Protein content of human monocyte-derived mature dendritic cells 8 hours after HSV-1 infection [1-487 of 3901]

Human blood monocytes were turned into dendritic cells with GM-CSF and IL-4 and matured with a cytokine cocktail containing IL-1β, IL-6, TNF-α and prostaglandin E2. The mature cells were infected with herpes simplex virus type 1 at a multiplicity of 2 and harvested 8 hours later. HSV-1 carries a virion host shutoff protein (vhs) that degrades host mRNAs, so host protein synthesis declines during infection.

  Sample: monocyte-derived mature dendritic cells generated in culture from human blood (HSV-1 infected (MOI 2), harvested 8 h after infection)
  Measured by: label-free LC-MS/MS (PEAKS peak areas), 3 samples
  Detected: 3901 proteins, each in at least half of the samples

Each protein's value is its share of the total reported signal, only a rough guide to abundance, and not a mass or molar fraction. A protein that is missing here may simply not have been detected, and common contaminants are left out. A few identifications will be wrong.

TXN: 3.4%; EEF1A1: 1.6%; TGM2: 1.5%; S100A9: 1.5%; GAPDH: 1.3%; ENO1: 1.3%; PFN1: 1.3%; FABP5: 1.2%; CFL1: 1.1%; S100A8: 1.1%; LCP1: 0.92%; CSTB: 0.86%; FSCN1: 0.82%; PKM: 0.77%; SH3BGRL3: 0.7%; PPIA: 0.7%; TUBB: 0.69%; LGALS1: 0.68%; ALDOA: 0.68%; FABP4: 0.65%.
PGD: 0.61%; CAP1: 0.54%; RPS27A: 0.52%; CALR: 0.48%; HSPA8: 0.47%; GSTP1: 0.47%; YWHAZ: 0.46%; FBP1: 0.44%; PGK1: 0.41%; HSP90AB1: 0.41%; TKT: 0.39%; ALOX15: 0.39%; COTL1: 0.38%; TPI1: 0.38%; TAGLN2: 0.37%; ANXA2: 0.37%; PDIA3: 0.35%; MYH9: 0.34%; PSAP: 0.34%; ANXA5: 0.33%.
ACTR3: 0.32%; FBP2: 0.32%; HSP90AA1: 0.31%; G6PD: 0.31%; WARS1: 0.31%; DBI: 0.31%; ATP5F1B: 0.3%; CS: 0.29%; PGAM1: 0.29%; CCT7: 0.29%; S100A11: 0.29%; AHNAK: 0.29%; PRDX1: 0.28%; HNRNPA2B1: 0.28%; LGALS3: 0.28%; CALM2: 0.28%; HSPA5: 0.28%; ANXA1: 0.27%; TALDO1: 0.27%; FKBP1A: 0.27%.
ARHGDIB: 0.26%; WDR1: 0.26%; ATP5F1A: 0.26%; MYL6: 0.26%; HSP90B1: 0.26%; HSPA1B: 0.25%; YWHAQ: 0.24%; HLA-DRA: 0.24%; S100A4: 0.23%; H2BC13: 0.23%; MSN: 0.22%; TPM4: 0.22%; P4HB: 0.22%; HNRNPA1: 0.22%; CRIP1: 0.22%; S100A10: 0.21%; ANXA6: 0.21%; DKFZp686J1372: 0.21%; PCBP1: 0.21%; CAPG: 0.21%.
CLIC1: 0.21%; DPYSL2: 0.2%; LSP1: 0.2%; B2M: 0.2%; GNAI2: 0.2%; RIR1 from Human herpesvirus 1: 0.2%; EEF2: 0.2%; YWHAE: 0.19%; SOD2: 0.19%; LDHA: 0.19%; ACTR2: 0.18%; PSME1: 0.18%; GDI2: 0.18%; ZYX: 0.17%; MYL12A: 0.17%; RPLP2: 0.17%; MARCKS: 0.17%; MDH2: 0.16%; CKB: 0.16%; LASP1: 0.16%.
NEC2 from Human herpesvirus 1: 0.15%; TYMP: 0.15%; CD44: 0.15%; PSME2: 0.15%; RNH1: 0.15%; GPI: 0.15%; CAPZA1: 0.15%; YWHAG: 0.15%; HNRNPU: 0.15%; PDIA6: 0.15%; ARPC5: 0.15%; ARPC1B: 0.15%; VCP: 0.15%; VIM: 0.15%; ARPC4: 0.14%; UL49 from Human herpesvirus 1: 0.14%; SLC25A3: 0.14%; PPIB: 0.14%; HNRNPA3: 0.14%; RAN: 0.14%.
RPSA: 0.14%; CORO1A: 0.14%; CANX: 0.14%; BLVRB: 0.13%; HSPD1: 0.13%; EIF5A: 0.13%; HNRNPC: 0.13%; CUL4B: 0.13%; CLTC: 0.13%; IDH1: 0.13%; GSTO1: 0.13%; LRPPRC: 0.12%; ARPC2: 0.12%; TLN1: 0.12%; SERPINB1: 0.12%; F13A1: 0.12%; CAT: 0.12%; HNRNPD: 0.12%; PRDX6: 0.12%; ATP6V1A: 0.12%.
SAMHD1: 0.12%; BASP1: 0.12%; DHX57: 0.12%; UBA1: 0.11%; CAPZB: 0.11%; PDXK: 0.11%; IDO1: 0.11%; TK from Human herpesvirus 1: 0.11%; TNFAIP2: 0.11%; YWHAB: 0.11%; FERMT3: 0.11%; HMGB1: 0.11%; PRDX3: 0.11%; PARK7: 0.11%; TRAF1: 0.1%; PLEK: 0.1%; UL12 from Human herpesvirus 1: 0.1%; ARHGDIA: 0.1%; RPS3: 0.1%; UL42 from Human herpesvirus 1: 0.1%.
ALDOC: 0.1%; STIP1: 0.1%; CYRIB: 0.099%; NPM1: 0.099%; EEF1B2: 0.098%; CDC42: 0.097%; EEF1G: 0.097%; GLIPR2: 0.096%; MRC1: 0.096%; LDHB: 0.094%; VAT1: 0.092%; SLC25A5: 0.092%; RAB7A: 0.092%; LTA4H: 0.092%; ANXA11: 0.091%; PRKCSH: 0.09%; ALDH2: 0.09%; ANP32A: 0.089%; SUB1: 0.089%; PSMA5: 0.089%.
NAA15: 0.089%; TWF2: 0.088%; RPN2: 0.088%; PDIA4: 0.088%; ANPEP: 0.088%; RAB11B: 0.088%; ARPC3: 0.087%; LAP3: 0.087%; RAC2: 0.087%; gB from Human herpesvirus 1: 0.086%; SQOR: 0.086%; TUBB4B: 0.086%; gD from Human herpesvirus 1: 0.085%; GNB2: 0.085%; ERP29: 0.085%; PEBP1: 0.085%; PTGES3: 0.084%; HLA-DPA1: 0.084%; JPT1: 0.083%; UL54 from Human herpesvirus 1: 0.083%.
NAMPT: 0.083%; CORO1C: 0.083%; CD274: 0.083%; PEA15: 0.082%; H4C1: 0.082%; SND1: 0.082%; CTSS: 0.081%; ASAH1: 0.079%; COMT: 0.079%; DBP from Human herpesvirus 1: 0.079%; ACAT2: 0.078%; HMGCS1: 0.078%; YWHAH: 0.078%; HSPA9: 0.078%; RHOG: 0.077%; GLUD1: 0.077%; TUBB6: 0.076%; MVP: 0.075%; ECH1: 0.075%; EIF4A1: 0.075%.
NMES1: 0.075%; ARL6IP5: 0.074%; RCN1: 0.074%; HADHB: 0.074%; PPP2R1A: 0.072%; RPS8: 0.072%; LAMP1: 0.072%; COX5B: 0.072%; GSR: 0.072%; SH3BGRL: 0.071%; OSTF1: 0.071%; FASN: 0.071%; RAC1: 0.071%; GANAB: 0.071%; HSPB1: 0.071%; CNN2: 0.07%; KPNB1: 0.07%; ATP6V1B2: 0.069%; ICAM1: 0.068%; PLIN3: 0.068%.
ACADVL: 0.068%; TFRC: 0.067%; MTPN: 0.067%; RPL10A: 0.067%; NPC2: 0.066%; RPN1: 0.066%; BCAP31: 0.066%; ICP0 from Human herpesvirus 1: 0.066%; IQGAP1: 0.066%; ACO2: 0.066%; CREG1: 0.065%; DBNL: 0.065%; LMNB1: 0.065%; PPP1CA: 0.065%; LAMP3: 0.065%; UGP2: 0.065%; ILF3: 0.065%; RNPEP: 0.064%; TXNRD1: 0.064%; EVL: 0.064%.
DLD: 0.064%; RPS7: 0.064%; NIBAN1: 0.064%; NCL: 0.063%; ICP4 from Human herpesvirus 1: 0.063%; VASP: 0.063%; CAPN1: 0.063%; LY75: 0.063%; HNRNPM: 0.063%; GNB1: 0.063%; CYB5R3: 0.062%; CNDP2: 0.062%; RPS2: 0.062%; CDC37: 0.061%; RPL18: 0.061%; HNRNPAB: 0.061%; VCL: 0.061%; M6PR: 0.061%; CES1: 0.061%; RPL3: 0.06%.
NACA: 0.06%; ATP5PD: 0.06%; RPL23A: 0.06%; HNRNPK: 0.06%; PTPN6: 0.06%; PRDX5: 0.06%; HSPA4: 0.06%; IL4I1: 0.059%; RPL17: 0.059%; PTPN1: 0.059%; CCT2: 0.059%; RAB5C: 0.059%; BLVRA: 0.058%; IDH2: 0.058%; TPP1: 0.058%; MNDA: 0.058%; ANXA7: 0.058%; FDPS: 0.057%; GAA: 0.057%; SOD1: 0.057%.
PSMB1: 0.057%; HCLS1: 0.057%; XRCC6: 0.057%; LRRC59: 0.056%; ATP5PO: 0.056%; COX6B1: 0.056%; ALDH1A2: 0.056%; MIF: 0.056%; RHOA: 0.056%; HADHA: 0.056%; CA2: 0.056%; SET: 0.056%; PSMA6: 0.055%; ILF2: 0.055%; DECR1: 0.055%; ERAP1: 0.055%; ARL8B: 0.054%; ST13: 0.054%; PALLD: 0.054%; RPL7: 0.054%.
CORO1B: 0.054%; RPL11: 0.054%; GSTK1: 0.053%; GPX1: 0.053%; HLA-A: 0.053%; ACAA2: 0.053%; ATP6V1E1: 0.053%; NFKB1: 0.052%; AKR1A1: 0.052%; RAB8B: 0.052%; MANF: 0.052%; MYO1G: 0.052%; RPL22: 0.052%; UL48 from Human herpesvirus 1: 0.052%; CAPZA2: 0.052%; RPS3A: 0.051%; COX4I1: 0.051%; RPS25: 0.051%; RPL13: 0.051%; SERPINB9: 0.051%.
SFPQ: 0.05%; TUBA1C: 0.05%; PSMA4: 0.05%; FH: 0.05%; HNRNPF: 0.05%; PFKL: 0.05%; ANP32B: 0.05%; SQSTM1: 0.05%; NANS: 0.049%; CAPNS1: 0.049%; RPL7A: 0.049%; RPS12: 0.049%; UQCRC2: 0.049%; VPS35: 0.049%; HMGB2: 0.049%; PNP: 0.049%; RPS11: 0.049%; LACTB: 0.048%; CD9: 0.048%; CCT6A: 0.048%.
CTSB: 0.048%; TCP1: 0.048%; UQCRC1: 0.048%; TAP1: 0.048%; CCT8: 0.048%; HLA-DQB1: 0.048%; WAS: 0.048%; IFI30: 0.048%; TUFM: 0.048%; STXBP2: 0.048%; PFKP: 0.048%; CLIC4: 0.047%; ITGAM: 0.047%; APMAP: 0.047%; RPS4X: 0.047%; HSPE1: 0.046%; TPT1: 0.046%; GDI1: 0.046%; C1QBP: 0.046%; PSMA1: 0.046%.
ATP5F1C: 0.046%; COPE: 0.046%; ACTR1A: 0.046%; EIF4H: 0.046%; PABPC1: 0.045%; HNRNPR: 0.045%; RPL12: 0.045%; MYDGF: 0.045%; SRSF3: 0.045%; PSMA2: 0.045%; LMAN2: 0.045%; PYCARD: 0.045%; AHCY: 0.045%; RAB14: 0.045%; NUTF2: 0.045%; RPL5: 0.045%; MGLL: 0.045%; EZR: 0.045%; NME1-NME2: 0.044%; RAB1A: 0.044%.
TMED10: 0.044%; HSPH1: 0.044%; XRCC5: 0.044%; RPS24: 0.044%; gE from Human herpesvirus 1: 0.044%; RPS20: 0.044%; UQCRH: 0.044%; COPG1: 0.044%; MAPRE1: 0.044%; IL1RN: 0.044%; LRRFIP1: 0.043%; HNRNPA0: 0.043%; MT-CO2: 0.043%; PSMA7: 0.043%; HK3: 0.043%; ACLY: 0.043%; RPS5: 0.043%; DDOST: 0.043%; APRT: 0.043%; ATP5PB: 0.043%.
CD40: 0.043%; SNRPD3: 0.043%; HLA-DPB1: 0.043%; FYCO1: 0.043%; RFTN1: 0.043%; EHD4: 0.042%; ATP1A1: 0.042%; CACYBP: 0.042%; NDUFAB1: 0.042%; PSMB4: 0.042%; NCCRP1: 0.042%; HNRNPH1: 0.042%; ATP6V1G1: 0.042%; SEPTIN2: 0.042%; UBE2D2: 0.042%; MACROH2A1: 0.042%; CLIC2: 0.041%; TRIP10: 0.041%; PPA1: 0.041%; HDGF: 0.041%.
GALM: 0.041%; KYNU: 0.041%; MCP from Human herpesvirus 1: 0.041%; RPL4: 0.041%; SEPTIN7: 0.04%; S100A6: 0.04%; COPA: 0.04%; ESYT1: 0.04%; RPL14: 0.04%; SAMSN1: 0.04%; UBE2L3: 0.04%; PSMA3: 0.04%; SLC25A6: 0.039%; BID: 0.039%; NECAP2: 0.039%; ERO1A: 0.039%; TXNDC17: 0.039%; RPS28: 0.039%; ARHGAP1: 0.039%; PGLS: 0.039%.
KARS1: 0.038%; AK2: 0.038%; UL46 from Human herpesvirus 1: 0.038%; PGM2: 0.038%; PAK2: 0.038%; SRSF1: 0.038%; FLII: 0.037%; FKBP5: 0.037%; MAOA: 0.037%; ATOX1: 0.037%; DDT: 0.037%; OTUB1: 0.037%; SNRPB: 0.037%; GLS: 0.037%; EPRS1: 0.037%; RPL10: 0.037%; STK4: 0.037%; NAGK: 0.037%; SEC22B: 0.036%; ADPGK: 0.036%.
REEP5: 0.036%; RAP1B: 0.036%; HINT1: 0.036%; LOC102724023: 0.036%; MAPK1: 0.036%; NARS1: 0.036%; COPB1: 0.036%.

At this early time point the most abundant proteins remain host proteins typical of monocyte-derived dendritic cells: glycolytic enzymes, actin regulators, S100A8/S100A9, fascin and transglutaminase 2. Viral proteins make up only a small part of the identifications.